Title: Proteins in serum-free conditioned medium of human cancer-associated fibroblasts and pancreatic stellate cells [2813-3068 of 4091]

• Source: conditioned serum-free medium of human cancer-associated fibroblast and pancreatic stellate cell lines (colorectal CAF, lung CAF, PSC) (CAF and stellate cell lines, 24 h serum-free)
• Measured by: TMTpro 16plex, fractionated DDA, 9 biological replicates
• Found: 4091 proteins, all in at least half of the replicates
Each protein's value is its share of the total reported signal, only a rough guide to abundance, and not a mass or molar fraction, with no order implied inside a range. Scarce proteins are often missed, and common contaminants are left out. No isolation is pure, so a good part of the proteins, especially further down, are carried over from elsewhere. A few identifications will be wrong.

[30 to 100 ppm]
ABHD10 (Palmitoyl-protein thioesterase ABHD10, mitochondrial): annotated in: mitochondrion; ABR (Active breakpoint cluster region-related protein): annotated in: cell projection and dendritic spine; ACSS2 (Acetyl-coenzyme A synthetase, cytoplasmic): annotated in: cytoplasm and cytosol; ACTR10 (Actin-related protein 10): annotated in: cytoplasm and cytoskeleton; AHCYL1 (S-adenosylhomocysteine hydrolase-like protein 1): annotated in: endoplasmic reticulum and cytoplasm; AKAP1 (A-kinase anchor protein 1, mitochondrial): annotated in: mitochondrion; AKAP8 (A-kinase anchor protein 8): annotated in: nucleus and nucleolus; ALDH3A1 (Aldehyde dehydrogenase, dimeric NADP-preferring): annotated in: cytoplasm; APOBEC3C (DNA dC->dU-editing enzyme APOBEC-3C): annotated in: nucleus and cytoplasm; ARF5 (ADP-ribosylation factor 5): annotated in: Golgi and cytoplasm; ARFGAP3 (ADP-ribosylation factor GTPase-activating protein 3): annotated in: cytoplasm and Golgi; ARFIP1 (Arfaptin-1): annotated in: Golgi; ARHGAP17 (Rho GTPase-activating protein 17): annotated in: membrane and cytoplasm; ARL2 (ADP-ribosylation factor-like protein 2): annotated in: mitochondrion and cytoplasm; ARL3 (ADP-ribosylation factor-like protein 3): annotated in: Golgi and cytoplasm; ARL6IP4 (ADP-ribosylation factor-like protein 6-interacting protein 4): annotated in: nucleus and nucleolus; ARMC10 (Armadillo repeat-containing protein 10): annotated in: endoplasmic reticulum and mitochondrion; ASDURF (ASNSD1 upstream open reading frame protein): annotated in: cytoplasm; ATP6V1F (V-type proton ATPase subunit F): annotated in: cytoplasmic vesicle and secretory vesicle; B4GALT5 (Beta-1,4-galactosyltransferase 5): annotated in: Golgi.
BAG4 (BAG family molecular chaperone regulator 4): annotated in: cytoplasm; BAG5 (BAG family molecular chaperone regulator 5); C1QTNF6 (Complement C1q tumor necrosis factor-related protein 6): annotated in: secreted; C2orf49 (Ashwin): annotated in: nucleus; CACHD1 (VWFA and cache domain-containing protein 1): annotated in: membrane; CBL (E3 ubiquitin-protein ligase CBL): annotated in: cytoplasm and cell membrane; CC2D1B (Coiled-coil and C2 domain-containing protein 1B): annotated in: nucleus; CCDC47 (PAT complex subunit CCDC47): annotated in: endoplasmic reticulum and rough endoplasmic reticulum membrane; CCZ1B (Vacuolar fusion protein CCZ1 homolog B): annotated in: lysosome; CDK6 (Cyclin-dependent kinase 6): annotated in: cytoplasm and nucleus; CEACAM6 (Cell adhesion molecule CEACAM6): annotated in: cell membrane and apical cell membrane; CHM (Rab proteins geranylgeranyltransferase component A 1): annotated in: cytoplasm and cytosol; CIT (Citron Rho-interacting kinase): annotated in: cytoplasm; COG6 (Conserved oligomeric Golgi complex subunit 6): annotated in: Golgi; CST1 (Cystatin-SN): annotated in: secreted; CTNNBIP1 (Beta-catenin-interacting protein 1): annotated in: cytoplasm and nucleus; DCAF7 (DDB1- and CUL4-associated factor 7): annotated in: cytoplasm and nucleus; DDX19A (ATP-dependent RNA helicase DDX19A): annotated in: cytoplasm and nucleus; DIMT1 (Dimethyladenosine transferase): annotated in: nucleus and nucleoplasm; DLGAP4 (Disks large-associated protein 4): annotated in: membrane.
DLK2 (Protein delta homolog 2): annotated in: membrane; DNPH1 (5-hydroxymethyl-dUMP N-hydrolase): annotated in: cytoplasm and nucleus; DOHH (Deoxyhypusine hydroxylase); DPH5 (Diphthine methyl ester synthase); DUS3L (tRNA-dihydrouridine(47) synthase [NAD(P)(+)]-like); DYNLL2 (Dynein light chain 2, cytoplasmic): annotated in: cytoplasm and cytoskeleton; DYNLT1 (Dynein light chain Tctex-type 1): annotated in: Golgi and cytoplasm; EIF1AD (Probable RNA-binding protein EIF1AD): annotated in: nucleus; EIF4G3 (Eukaryotic translation initiation factor 4 gamma 3); ELP3 (Elongator complex protein 3): annotated in: cytoplasm and nucleus; EML3 (Echinoderm microtubule-associated protein-like 3): annotated in: cytoplasm and cytoskeleton; ENSEMBL:ENSBTAP00000013050 ((Bos taurus) hypothetical protein); ENSEMBL:ENSBTAP00000024462 ((Bos taurus) 47 kDa protein); ENTPD6 (Ectonucleoside triphosphate diphosphohydrolase 6): annotated in: Golgi and secreted; ERCC6L (DNA excision repair protein ERCC-6-like): annotated in: chromosome and centromere; ESYT2 (Extended synaptotagmin-2): annotated in: cell membrane and endoplasmic reticulum; EXOSC5 (Exosome complex component RRP46): annotated in: nucleus and nucleolus; FAM114A1 (Protein NOXP20): annotated in: cytoplasm; FBP1 (Fructose-1,6-bisphosphatase 1); FBXL18 (F-box/LRR-repeat protein 18).
FBXO2 (F-box only protein 2): annotated in: cytoplasm and microsome membrane; FERMT1 (Fermitin family homolog 1): annotated in: cytoplasm and cytoskeleton; FJX1 (Four-jointed box protein 1): annotated in: secreted; FNTB (Protein farnesyltransferase subunit beta); FRG1 (Protein FRG1): annotated in: nucleus and cajal body; FXN (Frataxin, mitochondrial): annotated in: mitochondrion and cytoplasm; FZD6 (Frizzled-6): annotated in: membrane and cell membrane; GALNT4 (Polypeptide N-acetylgalactosaminyltransferase 4): annotated in: Golgi; GATAD2B (Transcriptional repressor p66-beta): annotated in: nucleus and chromosome; GBF1 (Golgi-specific brefeldin A-resistance guanine nucleotide exchange factor 1): annotated in: Golgi and endoplasmic reticulum; GET4 (Golgi to ER traffic protein 4 homolog): annotated in: cytoplasm and cytosol; GFM1 (Elongation factor G, mitochondrial): annotated in: mitochondrion; GGA1 (ADP-ribosylation factor-binding protein GGA1): annotated in: Golgi and endosome membrane; GLCE (D-glucuronyl C5-epimerase): annotated in: Golgi; GNL3 (Guanine nucleotide-binding protein-like 3): annotated in: nucleus and nucleolus; GOPC (Golgi-associated PDZ and coiled-coil motif-containing protein): annotated in: cytoplasm and Golgi; GPRC5A (Retinoic acid-induced protein 3): annotated in: cell membrane and cytoplasmic vesicle membrane; GRK2 (Beta-adrenergic receptor kinase 1): annotated in: cytoplasm and cell membrane; HOMER3 (Homer protein homolog 3): annotated in: cytoplasm and postsynaptic density; IFT25 (Intraflagellar transport protein 25 homolog): annotated in: cell projection and cilium.
IL1RL1 (Interleukin-1 receptor-like 1): annotated in: cell membrane and secreted; ILK (Scaffold protein ILK): annotated in: cell junction and focal adhesion; INPP1 (Inositol polyphosphate 1-phosphatase); IRF3 (Interferon regulatory factor 3): annotated in: cytoplasm and nucleus; ITPA (Inosine triphosphate pyrophosphatase): annotated in: cytoplasm; ITSN1 (Intersectin-1): annotated in: endomembrane system and synapse; IWS1 (Protein IWS1 homolog): annotated in: nucleus; KDM3B (Lysine-specific demethylase 3B): annotated in: nucleus; KIF15 (Kinesin-like protein KIF15): annotated in: cytoplasm and cytoskeleton; KNSTRN (Small kinetochore-associated protein): annotated in: nucleus and chromosome; LBH (Protein LBH): annotated in: nucleus and cytoplasm; LEMD3 (Inner nuclear membrane protein Man1): annotated in: nucleus; LGALS8 (Galectin-8): annotated in: cytoplasmic vesicle and cytoplasm; LOXL4 (Lysyl oxidase homolog 4): annotated in: secreted and extracellular space; LPXN (Leupaxin): annotated in: cytoplasm and cell junction; LRBA (Lipopolysaccharide-responsive and beige-like anchor protein): annotated in: cell membrane and endoplasmic reticulum; LRP5 (Low-density lipoprotein receptor-related protein 5): annotated in: membrane and endoplasmic reticulum; LRRC40 (Leucine-rich repeat-containing protein 40); LSR (Lipolysis-stimulated lipoprotein receptor): annotated in: cell membrane and cell junction; MAP1LC3B (Microtubule-associated protein 1 light chain 3 beta): annotated in: cytoplasmic vesicle and autophagosome membrane.
MBD3 (Methyl-CpG-binding domain protein 3): annotated in: nucleus and chromosome; MEAK7 (MTOR-associated protein MEAK7): annotated in: membrane and cytoplasm; MFAP4 (Microfibril-associated glycoprotein 4): annotated in: secreted and extracellular space; MICB (MHC class I polypeptide-related sequence B): annotated in: cell membrane; MOCS2 (Molybdopterin synthase sulfur carrier subunit): annotated in: cytoplasm and cytosol; MPI (Mannose-6-phosphate isomerase): annotated in: cytoplasm; MT2A (Metallothionein-2); MUC1 (Mucin-1): annotated in: apical cell membrane and secreted; NCBP3 (Nuclear cap-binding protein subunit 3): annotated in: nucleus and cytoplasm; NCK1 (SH2/SH3 adapter protein NCK1): annotated in: cytoplasm and endoplasmic reticulum; NDRG1 (Protein NDRG1): annotated in: cytoplasm and cytosol; NECTIN4 (Nectin-4): annotated in: cell membrane and cell junction; NEDD4 (E3 ubiquitin-protein ligase NEDD4): annotated in: cytoplasm and nucleus; NEDD4L (E3 ubiquitin-protein ligase NEDD4-like): annotated in: cytoplasm and Golgi; NELFA (Negative elongation factor A): annotated in: nucleus; NMD3 (60S ribosomal export protein NMD3): annotated in: cytoplasm and nucleus; NOL11 (Nucleolar protein 11): annotated in: nucleus and nucleolus; NOL3 (Nucleolar protein 3): annotated in: nucleus and nucleolus; NOP14 (Nucleolar protein 14): annotated in: nucleus and nucleolus; NRAS (GTPase NRas): annotated in: cell membrane and Golgi.
NT5C3A (Cytosolic 5'-nucleotidase 3A): annotated in: cytoplasm and endoplasmic reticulum; NUDT19 (Acyl-coenzyme A diphosphatase NUDT19): annotated in: peroxisome; NUDT4 (Diphosphoinositol polyphosphate phosphohydrolase 2): annotated in: cytoplasm; NXN (Nucleoredoxin): annotated in: cytoplasm and cytosol; OCLN (Occludin): annotated in: cell membrane and cell junction; OLFM1 (Noelin): annotated in: secreted and synapse; OPLAH (5-oxoprolinase): annotated in: cytoplasm and cytosol; ORC2 (Origin recognition complex subunit 2): annotated in: nucleus; OXR1 (Oxidation resistance protein 1): annotated in: mitochondrion; PAIP2 (Polyadenylate-binding protein-interacting protein 2): annotated in: cytoplasm; PAK1IP1 (p21-activated protein kinase-interacting protein 1): annotated in: nucleus and nucleolus; PCYT2 (Ethanolamine-phosphate cytidylyltransferase); PDGFB (Platelet-derived growth factor subunit B): annotated in: secreted; PEF1 (Peflin): annotated in: cytoplasm and endoplasmic reticulum; PELO (Protein pelota homolog): annotated in: cytoplasm; PGAM5 (Serine/threonine-protein phosphatase PGAM5, mitochondrial): annotated in: mitochondrion; PMPCA (Mitochondrial-processing peptidase subunit alpha): annotated in: mitochondrion; PNO1 (RNA-binding protein PNO1): annotated in: nucleus and nucleolus; POFUT2 (GDP-fucose protein O-fucosyltransferase 2): annotated in: endoplasmic reticulum and Golgi; POLR2C (DNA-directed RNA polymerase II subunit RPB3): annotated in: nucleus.
POMP (Proteasome maturation protein): annotated in: cytoplasm and cytosol; PPP1R12C (Protein phosphatase 1 regulatory subunit 12C): annotated in: cytoplasm and cytoskeleton; PPP1R13L (RelA-associated inhibitor): annotated in: cytoplasm and nucleus; PPP2CB (Serine/threonine-protein phosphatase 2A catalytic subunit beta isoform): annotated in: cytoplasm and nucleus; PPP2R5E (Serine/threonine-protein phosphatase 2A 56 kDa regulatory subunit epsilon isoform): annotated in: cytoplasm; PPT2 (Lysosomal thioesterase PPT2): annotated in: lysosome; PRKRIP1 (PRKR-interacting protein 1): annotated in: nucleus and nucleolus; PRPSAP1 (Phosphoribosyl pyrophosphate synthase-associated protein 1); PRRC2B (Protein PRRC2B); PSME4 (Proteasome activator complex subunit 4): annotated in: cytoplasm and cytosol; PSMG3 (Proteasome assembly chaperone 3); PTS (6-pyruvoyl tetrahydrobiopterin synthase); RAB5B (Ras-related protein Rab-5B): annotated in: cell membrane and early endosome membrane; RASA1 (Ras GTPase-activating protein 1): annotated in: cytoplasm; RBKS (Ribokinase): annotated in: cytoplasm and nucleus; RBMS1 (RNA-binding motif, single-stranded-interacting protein 1): annotated in: nucleus; RGMB (Repulsive guidance molecule B): annotated in: cell membrane and membrane raft; RIC8A (Chaperone Ric-8A): annotated in: cytoplasm and cell cortex; RIOX2 (Ribosomal oxygenase 2): annotated in: nucleus and nucleolus; RP2 (Protein XRP2): annotated in: cell membrane and cell projection.
RPL36A (Large ribosomal subunit protein eL42): annotated in: cytoplasm; RPRD2 (Regulation of nuclear pre-mRNA domain-containing protein 2); RPUSD2 (Pseudouridylate synthase RPUSD2); RRAS2 (Ras-related protein R-Ras2): annotated in: cell membrane and Golgi; RRP1 (Ribosomal RNA processing protein 1 homolog A): annotated in: nucleus and nucleolus; S100A14 (Protein S100-A14): annotated in: cytoplasm; SAR1A (Small COPII coat GTPase SAR1A): annotated in: endoplasmic reticulum and Golgi; SCG5 (Neuroendocrine protein 7B2): annotated in: secreted; SF3B5 (Splicing factor 3B subunit 5): annotated in: nucleus; SGCE (Epsilon-sarcoglycan): annotated in: cell membrane and sarcolemma; SH3GLB2 (Endophilin-B2): annotated in: cytoplasm; SIRT5 (NAD-dependent protein deacylase sirtuin-5, mitochondrial): annotated in: mitochondrion and cytoplasm; SLC25A5 (ADP/ATP translocase 2): annotated in: mitochondrion and membrane; SLC44A2 (Choline transporter-like protein 2): annotated in: cell membrane and mitochondrion; SLC4A2 (Anion exchange protein 2): annotated in: apical cell membrane and basolateral cell membrane; SMARCA1 (SWI/SNF-related matrix-associated actin-dependent regulator of chromatin subfamily A member 1): annotated in: nucleus and chromosome; SMTN (Smoothelin): annotated in: cytoplasm and cytoskeleton; SPC24 (Kinetochore protein Spc24): annotated in: nucleus and chromosome; SRXN1 (Sulfiredoxin-1): annotated in: cytoplasm; STX6 (Syntaxin-6): annotated in: Golgi and recycling endosome membrane.
STXBP2 (Syntaxin-binding protein 2); SUCLA2 (Succinate--CoA ligase [ADP-forming] subunit beta, mitochondrial): annotated in: mitochondrion; TARDBP (TAR DNA-binding protein 43): annotated in: nucleus and cytoplasm; TOM1 (Target of Myb1 membrane trafficking protein): annotated in: cytoplasm and endosome membrane; TOM1L2 (TOM1-like protein 2); TOR1AIP2 (Torsin-1A-interacting protein 2): annotated in: endoplasmic reticulum and nucleus; TOR4A (Torsin-4A): annotated in: membrane; TSC22D2 (TSC22 domain family protein 2); TSPAN6 (Tetraspanin-6): annotated in: membrane; TUBA1A (Tubulin alpha-1A chain): annotated in: cytoplasm and cytoskeleton; TYMP (Thymidine phosphorylase); UBE2D3 (Ubiquitin-conjugating enzyme E2 D3): annotated in: cell membrane and endosome membrane; UFL1 (E3 UFM1-protein ligase 1): annotated in: endoplasmic reticulum and cytoplasm; URI1 (Unconventional prefoldin RPB5 interactor 1): annotated in: nucleus and cytoplasm; UTP18 (U3 small nucleolar RNA-associated protein 18 homolog): annotated in: nucleus and nucleolus; UTP3 (Something about silencing protein 10): annotated in: nucleus and nucleolus; VAC14 (Protein VAC14 homolog): annotated in: endosome membrane and microsome membrane; VPS37B (Vacuolar protein sorting-associated protein 37B): annotated in: late endosome membrane; VTI1A (Vesicle transport through interaction with t-SNAREs homolog 1A): annotated in: cytoplasmic vesicle and Golgi; WASHC5 (WASH complex subunit 5): annotated in: cytoplasm and cytosol.
WBP4 (WW domain-binding protein 4): annotated in: nucleus; WDR4 (tRNA (guanine-N(7)-)-methyltransferase non-catalytic subunit WDR4): annotated in: nucleus and chromosome; WRNIP1 (ATPase WRNIP1): annotated in: nucleus and cytoplasm; XRCC4 (DNA repair protein XRCC4): annotated in: nucleus and chromosome; YTHDF3 (YTH domain-containing family protein 3): annotated in: cytoplasm and cytosol; ZC3H13 (Zinc finger CCCH domain-containing protein 13): annotated in: nucleus and nucleoplasm; ZNF428 (Zinc finger protein 428).

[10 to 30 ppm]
ASF1A (Histone chaperone ASF1A): annotated in: nucleus and chromosome; ATP5PD (ATP synthase peripheral stalk subunit d, mitochondrial): annotated in: mitochondrion; BPHL (Serine hydrolase BPHL): annotated in: mitochondrion; C9orf40 (Uncharacterized protein C9orf40); CHAF1B (Chromatin assembly factor 1 subunit B): annotated in: nucleus and cytoplasm; CIAO1 (Probable cytosolic iron-sulfur protein assembly protein CIAO1): annotated in: cytoplasm; CXCL8 (Interleukin-8): annotated in: secreted; DOCK11 (Dedicator of cytokinesis protein 11); EED (Polycomb protein EED): annotated in: nucleus and chromosome; EFNA5 (Ephrin-A5): annotated in: cell membrane and membrane; ENPP2 (Autotaxin): annotated in: secreted; ENSEMBL:ENSBTAP00000014147 ((Bos taurus) 12 kDa protein); GCFC2 (Intron Large complex component GCFC2): annotated in: nucleus and nucleoplasm; GOSR1 (Golgi SNAP receptor complex member 1): annotated in: Golgi; GPALPP1 (GPALPP motifs-containing protein 1); IAH1 (Isoamyl acetate-hydrolyzing esterase 1 homolog); IDH2 (Isocitrate dehydrogenase [NADP], mitochondrial): annotated in: mitochondrion; KLK8 (Kallikrein-8): annotated in: secreted and cytoplasm; MAN1A2 (Mannosyl-oligosaccharide 1,2-alpha-mannosidase IB): annotated in: Golgi; MANEA (Glycoprotein endo-alpha-1,2-mannosidase): annotated in: Golgi; MANSC1 (MANSC domain-containing protein 1): annotated in: membrane; MAVS (Mitochondrial antiviral-signaling protein): annotated in: mitochondrion and peroxisome; MMP15 (Matrix metalloproteinase-15): annotated in: membrane; MORF4L2 (Mortality factor 4-like protein 2): annotated in: nucleus; NDRG3 (Protein NDRG3); NDUFV2 (NADH dehydrogenase [ubiquinone] flavoprotein 2, mitochondrial): annotated in: mitochondrion; NIT1 (Deaminated glutathione amidase): annotated in: mitochondrion and cytoplasm; NR2C2AP (Nuclear receptor 2C2-associated protein): annotated in: nucleus.
NUDT16 (U8 snoRNA-decapping enzyme): annotated in: nucleus and nucleoplasm; PACS1 (Phosphofurin acidic cluster sorting protein 1): annotated in: Golgi; PDRG1 (p53 and DNA damage-regulated protein 1): annotated in: cytoplasm; PKP2 (Plakophilin-2): annotated in: nucleus and cell junction; PLK1 (Serine/threonine-protein kinase PLK1): annotated in: nucleus and chromosome; POLDIP3 (Polymerase delta-interacting protein 3): annotated in: nucleus and cytoplasm; PRG4 (Proteoglycan 4): annotated in: secreted; PRKAG2 (5'-AMP-activated protein kinase subunit gamma-2); QTRT2 (Queuine tRNA-ribosyltransferase accessory subunit 2): annotated in: cytoplasm and mitochondrion; RBM5 (RNA-binding protein 5): annotated in: nucleus; RNF13 (E3 ubiquitin-protein ligase RNF13): annotated in: endoplasmic reticulum and late endosome membrane; SEC24A (Protein transport protein Sec24A): annotated in: cytoplasmic vesicle and copii-coated vesicle membrane; SMARCB1 (SWI/SNF-related matrix-associated actin-dependent regulator of chromatin subfamily B member 1): annotated in: nucleus; SPTY2D1 (Protein SPT2 homolog): annotated in: nucleus and nucleolus; TFIP11 (Tuftelin-interacting protein 11): annotated in: cytoplasm and nucleus; TMEM237 (Transmembrane protein 237): annotated in: membrane and cell projection; TSKU (Tsukushi): annotated in: secreted; TSPYL1 (Testis-specific Y-encoded-like protein 1): annotated in: nucleus and nucleolus; TUBB8 (Tubulin beta-8 chain): annotated in: cytoplasm and cytoskeleton; WDR36 (WD repeat-containing protein 36): annotated in: nucleus and nucleolus; YWHAE (14-3-3 protein epsilon): annotated in: nucleus and cytoplasm.